**Caenorhabditis elegans ifg-1 – MIF4G domain-containing protein**

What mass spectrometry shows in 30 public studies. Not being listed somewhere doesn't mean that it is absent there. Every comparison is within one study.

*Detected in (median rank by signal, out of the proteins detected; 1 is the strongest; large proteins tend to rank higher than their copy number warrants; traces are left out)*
- whole animal  no. 360 of 4700 (4 studies, 140 to 410)
- gonad  no. 300 of 2500 (1 study)
- larva  no. 350 of 3300 (1 study)
- whole body  no. 510 of 4700 (7 studies, 98 to 990)
- dauer larva  no. 420 of 3100 (1 study)
- young adult  no. 440 of 3000 (4 studies, 80 to 680)
- embryo  no. 410 of 1900 (1 study)
- intestine  no. 500 of 2100 (1 study)
- L4 larva  no. 480 of 1700 (1 study)
- germline  no. 330 of 720 (1 study)
- whole organism  no. 800 of 3800 (7 studies, 320 to 1300)
- adult worm  no. 780 of 2100 (1 study)
- whole worm  no. 750 of 1400 (1 study)

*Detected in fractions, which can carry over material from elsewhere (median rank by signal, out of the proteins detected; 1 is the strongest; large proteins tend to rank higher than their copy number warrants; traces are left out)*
- whole animal, polysomes  no. 360 of 2900 (1 study)
- whole-animal lysate, soluble fraction  no. 720 of 4000 (1 study)
- whole animal, insoluble fraction  no. 760 of 3900 (1 study)
- whole-animal lysate, insoluble fraction  no. 630 of 2700 (1 study)

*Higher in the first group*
- insoluble fraction of lysate from non-synchronized hsp-17 deletion Caenorhabditis elegans heated at 37 °C | added Hsp16.2 vs no added chaperone | 2.4× (n=4)

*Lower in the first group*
- insoluble protein aggregates from Caenorhabditis elegans | day 6 vs day 0, wild type | 2.6× (n=3)
- whole day 5 adult Caenorhabditis elegans worms | rpn-6 RNAi vs empty vector RNAi | quantified only in Vector RNAi (n=3)

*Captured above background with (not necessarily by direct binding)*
- GFP-Trap pull-downs from Caenorhabditis elegans | GCN-1 pull-down vs N2 control | 3.3× (n=3)

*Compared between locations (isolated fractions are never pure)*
- Caenorhabditis elegans | gonad vs intestine | 2.6× higher (n=3)